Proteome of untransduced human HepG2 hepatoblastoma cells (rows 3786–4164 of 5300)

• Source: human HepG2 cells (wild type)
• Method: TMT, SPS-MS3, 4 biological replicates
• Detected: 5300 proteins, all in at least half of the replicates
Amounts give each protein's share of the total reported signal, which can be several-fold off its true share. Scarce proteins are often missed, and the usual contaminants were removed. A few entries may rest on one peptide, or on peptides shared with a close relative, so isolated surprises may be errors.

3786. PIN4  32 ppm
3787. BTAF1  32 ppm
3788. BRD7  32 ppm
3789. ATRX  32 ppm
3790. FMO5  32 ppm
3791. SLC1A4  32 ppm
3792. CSNK2A2  32 ppm
3793. NUBPL  32 ppm
3794. ZNF92  32 ppm
3795. TRIM32  32 ppm
3796. CANT1  32 ppm
3797. NDRG2  32 ppm
3798. KLHL22  32 ppm
3799. FBXO17  32 ppm
3800. NUDT1  32 ppm
3801. NIP7  32 ppm
3802. PPWD1  32 ppm
3803. FAF1  32 ppm
3804. C11orf98  32 ppm
3805. FAM91A1  32 ppm
3806. CBX8  32 ppm
3807. SMAD4  32 ppm
3808. NBEAL1  32 ppm
3809. CIAO1  32 ppm
3810. RNF220  31 ppm
3811. IFI30  31 ppm
3812. NUDCD1  31 ppm
3813. NOB1  31 ppm
3814. OXCT1  31 ppm
3815. USP1  31 ppm
3816. IRF3  31 ppm
3817. RTF2  31 ppm
3818. SMAD5  31 ppm
3819. MIGA2  31 ppm
3820. CFAP20  31 ppm
3821. PXMP2  31 ppm
3822. PKP4  31 ppm
3823. LLGL2  31 ppm
3824. HSD17B7  31 ppm
3825. YIPF4  31 ppm
3826. CCNC  31 ppm
3827. NOL12  31 ppm
3828. ARMC9  31 ppm
3829. PAWR  31 ppm
3830. ATF2  31 ppm
3831. STAT6  31 ppm
3832. PPM1B  31 ppm
3833. SGTB  31 ppm
3834. LAMA1  31 ppm
3835. MRPS12  30 ppm
3836. TMED1  30 ppm
3837. MRPL4  30 ppm
3838. ISCU  30 ppm
3839. MFF  30 ppm
3840. CCDC43  30 ppm
3841. SMIM12  30 ppm
3842. ACTR10  30 ppm
3843. NOL9  30 ppm
3844. CDKAL1  30 ppm
3845. POLR2F  30 ppm
3846. BORCS5  30 ppm
3847. MRPL24  30 ppm
3848. POLD2  30 ppm
3849. HINT3  30 ppm
3850. MRPL51  30 ppm
3851. FNBP4  30 ppm
3852. PRMT9  30 ppm
3853. MAPK13  30 ppm
3854. GNPAT  30 ppm
3855. TOE1  30 ppm
3856. IFT25  30 ppm
3857. NSL1  30 ppm
3858. VPS8  30 ppm
3859. CCDC12  30 ppm
3860. POLR3D  30 ppm
3861. WDR44  30 ppm
3862. CHD7  30 ppm
3863. MRPS35  30 ppm
3864. DHRS13  30 ppm
3865. IAH1  30 ppm
3866. KDM1B  30 ppm
3867. COASY  30 ppm
3868. RBM12B  30 ppm
3869. NFKB2  30 ppm
3870. KEAP1  30 ppm
3871. TRAF2  30 ppm
3872. FBXO30  29 ppm
3873. DAP  29 ppm
3874. CNOT10  29 ppm
3875. MICOS10  29 ppm
3876. ATP2B1  29 ppm
3877. MYADM  29 ppm
3878. TOPBP1  29 ppm
3879. DHX33  29 ppm
3880. EPN1  29 ppm
3881. AIDA  29 ppm
3882. SNX27  29 ppm
3883. LEO1  29 ppm
3884. TBC1D15  29 ppm
3885. FYCO1  29 ppm
3886. DMXL1  29 ppm
3887. PTER  29 ppm
3888. CSTF1  29 ppm
3889. MED12  29 ppm
3890. RCN2  29 ppm
3891. RPRD2  29 ppm
3892. GYS1  29 ppm
3893. TPST2  29 ppm
3894. ABI1  29 ppm
3895. SCAMP3  29 ppm
3896. TAOK1  29 ppm
3897. ZNF771  29 ppm
3898. EXOC8  29 ppm
3899. DIXDC1  29 ppm
3900. MMAB  29 ppm
3901. CNOT3  28 ppm
3902. ADO  28 ppm
3903. LSR  28 ppm
3904. FZD6  28 ppm
3905. ZNF330  28 ppm
3906. SET  28 ppm
3907. PPP1R9A  28 ppm
3908. ZNF668  28 ppm
3909. RSF1  28 ppm
3910. INTS6  28 ppm
3911. RBM3  28 ppm
3912. D2HGDH  28 ppm
3913. MICALL2  28 ppm
3914. NUCB1  28 ppm
3915. PET100  28 ppm
3916. TOR1A  28 ppm
3917. A0A1W2PRB8 readthrough, Cofactor required for Sp1 transcriptional activation subunit 6  28 ppm
3918. PTGR3  28 ppm
3919. MORF4L2  28 ppm
3920. DOLPP1  28 ppm
3921. SERPINA11  28 ppm
3922. STBD1  28 ppm
3923. NPM3  28 ppm
3924. HERC4  28 ppm
3925. MACO1  28 ppm
3926. TDP2  28 ppm
3927. TIMM9  28 ppm
3928. PNKD  28 ppm
3929. FAM162A  28 ppm
3930. ARL8B  28 ppm
3931. CYB5R1  28 ppm
3932. MYL6  28 ppm
3933. HMG20A  28 ppm
3934. CHCHD6  28 ppm
3935. WNK2  28 ppm
3936. HEBP1  28 ppm
3937. SCAF8  28 ppm
3938. LSM3  28 ppm
3939. GPC1  28 ppm
3940. UBE2E3  28 ppm
3941. SPHK1  27 ppm
3942. RASSF4  27 ppm
3943. KCTD14  27 ppm
3944. DENND4A  27 ppm
3945. VAMP2  27 ppm
3946. MRPS18C  27 ppm
3947. MET  27 ppm
3948. LEMD3  27 ppm
3949. LTV1  27 ppm
3950. SPARC  27 ppm
3951. NAE1  27 ppm
3952. UROD  27 ppm
3953. CLK3  27 ppm
3954. GSDMD  27 ppm
3955. IGF1R  27 ppm
3956. NANP  27 ppm
3957. DCUN1D3  27 ppm
3958. STAG1  27 ppm
3959. DNTTIP1  27 ppm
3960. UBL5  27 ppm
3961. RALGAPB  27 ppm
3962. DENND10P1  27 ppm
3963. KHNYN  27 ppm
3964. DDX50  27 ppm
3965. KDELR1  27 ppm
3966. DTD1  27 ppm
3967. PRKCI  27 ppm
3968. FAM118B  27 ppm
3969. HIKESHI  27 ppm
3970. HPS5  27 ppm
3971. ITM2B  27 ppm
3972. ZNF638  27 ppm
3973. HAUS5  27 ppm
3974. SELENOF  27 ppm
3975. GTPBP3  27 ppm
3976. CNOT4  27 ppm
3977. APOBEC3F  27 ppm
3978. ACSF3  27 ppm
3979. POLA1  27 ppm
3980. DUS2  27 ppm
3981. DCAF12  27 ppm
3982. CAMSAP1  27 ppm
3983. DMTN  26 ppm
3984. CHAF1A  26 ppm
3985. SMYD2  26 ppm
3986. EIF2B5  26 ppm
3987. HGFAC  26 ppm
3988. LRP4  26 ppm
3989. TRAPPC5  26 ppm
3990. ZFYVE16  26 ppm
3991. CBR4  26 ppm
3992. PRC1  26 ppm
3993. RBM26  26 ppm
3994. UTP11  26 ppm
3995. ZC3H13  26 ppm
3996. MTA3  26 ppm
3997. DCUN1D5  26 ppm
3998. EIF1AY  26 ppm
3999. APLP2  26 ppm
4000. NKD1  26 ppm
4001. CDCA2  26 ppm
4002. METTL8  26 ppm
4003. ZFP62  26 ppm
4004. VCPIP1  26 ppm
4005. SLU7  26 ppm
4006. POLR2J  26 ppm
4007. GSDME  26 ppm
4008. TJAP1  26 ppm
4009. POMGNT1  26 ppm
4010. PKN1  26 ppm
4011. ACYP1  26 ppm
4012. DHRS7  26 ppm
4013. EMC2  26 ppm
4014. TBC1D22B  26 ppm
4015. ARMC8  26 ppm
4016. CTNND2  26 ppm
4017. NEIL2  26 ppm
4018. CDS2  26 ppm
4019. PREB  26 ppm
4020. GAK  26 ppm
4021. SIRT5  26 ppm
4022. MCAM  26 ppm
4023. TIMM29  25 ppm
4024. CDK4  25 ppm
4025. TRPC4AP  25 ppm
4026. KDM3A  25 ppm
4027. PTPRU  25 ppm
4028. TTC1  25 ppm
4029. GEMIN6  25 ppm
4030. VPS53  25 ppm
4031. CHMP6  25 ppm
4032. KIAA2013  25 ppm
4033. RNF214  25 ppm
4034. NCOA6  25 ppm
4035. CARS2  25 ppm
4036. RASA1  25 ppm
4037. RSRC1  25 ppm
4038. HDAC3  25 ppm
4039. TRAM1  25 ppm
4040. SPTLC3  25 ppm
4041. ARFIP2  25 ppm
4042. SDE2  25 ppm
4043. CHML  25 ppm
4044. FNTB  25 ppm
4045. RPP25L  25 ppm
4046. APOOL  25 ppm
4047. POGLUT2  25 ppm
4048. RIC8A  25 ppm
4049. KBTBD2  25 ppm
4050. CNOT7  25 ppm
4051. RABIF  25 ppm
4052. LYRM2  25 ppm
4053. PEX13  25 ppm
4054. APOA2  25 ppm
4055. ADGRG6  25 ppm
4056. MRPS14  25 ppm
4057. MIS12  25 ppm
4058. LPIN2  25 ppm
4059. CEP170B  25 ppm
4060. TMEM209  25 ppm
4061. VAV2  25 ppm
4062. MTFP1  25 ppm
4063. IPO8  25 ppm
4064. STEEP1  25 ppm
4065. ZNRF2  25 ppm
4066. EED  25 ppm
4067. WWC2  24 ppm
4068. TYRO3  24 ppm
4069. SEPTIN7  24 ppm
4070. ZNF629  24 ppm
4071. PANK1  24 ppm
4072. FPGT  24 ppm
4073. NUB1  24 ppm
4074. MNT  24 ppm
4075. ASXL2  24 ppm
4076. RCN1  24 ppm
4077. PLXND1  24 ppm
4078. BOLA2  24 ppm
4079. YTHDC2  24 ppm
4080. EPHB4  24 ppm
4081. WBP2  24 ppm
4082. MRPL22  24 ppm
4083. THNSL1  24 ppm
4084. CBX4  24 ppm
4085. MARCHF5  24 ppm
4086. SIRT6  24 ppm
4087. NFXL1  24 ppm
4088. NAT9  24 ppm
4089. TOR4A  24 ppm
4090. CCL20  24 ppm
4091. GDPD1  24 ppm
4092. DLC1  24 ppm
4093. LARP1B  24 ppm
4094. UBXN7  24 ppm
4095. USP48  24 ppm
4096. MRPL21  24 ppm
4097. HAGH  24 ppm
4098. SH3D19  24 ppm
4099. CHMP7  24 ppm
4100. CNPY2  24 ppm
4101. SAAL1  23 ppm
4102. DYNLL2  23 ppm
4103. LAMTOR3  23 ppm
4104. FER  23 ppm
4105. DDHD1  23 ppm
4106. PSMG4  23 ppm
4107. ZC3H7A  23 ppm
4108. AHR  23 ppm
4109. AATF  23 ppm
4110. CLIP2  23 ppm
4111. BRIP1  23 ppm
4112. PLD3  23 ppm
4113. RCOR2  23 ppm
4114. LSM6  23 ppm
4115. SUN1  23 ppm
4116. IKBKB  23 ppm
4117. EML2  23 ppm
4118. DAB2  23 ppm
4119. MTMR12  23 ppm
4120. BAZ2B  23 ppm
4121. FCGRT  23 ppm
4122. SOAT1  23 ppm
4123. LZTFL1  23 ppm
4124. RETREG2  23 ppm
4125. CLCN7  23 ppm
4126. MRPL17  23 ppm
4127. GTF2E1  23 ppm
4128. EFL1  23 ppm
4129. UBE2T  23 ppm
4130. ZFHX3  23 ppm
4131. SZRD1  23 ppm
4132. KAT7  23 ppm
4133. EPS8  23 ppm
4134. RPA2  23 ppm
4135. AJUBA  23 ppm
4136. GDPGP1  23 ppm
4137. GLTP  23 ppm
4138. SETD3  23 ppm
4139. VPS51  23 ppm
4140. INTS10  23 ppm
4141. EXOG  23 ppm
4142. QTRT2  23 ppm
4143. EIF4ENIF1  23 ppm
4144. KDM4A  23 ppm
4145. RBM19  23 ppm
4146. PURB  23 ppm
4147. H3BN98 readthrough, 40S ribosomal protein S15a  23 ppm
4148. ZBTB21  23 ppm
4149. NAA16  22 ppm
4150. GALK2  22 ppm
4151. CEP250  22 ppm
4152. AP1G2  22 ppm
4153. RAF1  22 ppm
4154. CLSTN1  22 ppm
4155. ANAPC4  22 ppm
4156. FBLIM1  22 ppm
4157. TAF2  22 ppm
4158. SLBP  22 ppm
4159. IGDCC3  22 ppm
4160. CKS1B  22 ppm
4161. ATG7  22 ppm
4162. KLHL42  22 ppm
4163. ITGB5  22 ppm
4164. ZMYND8  22 ppm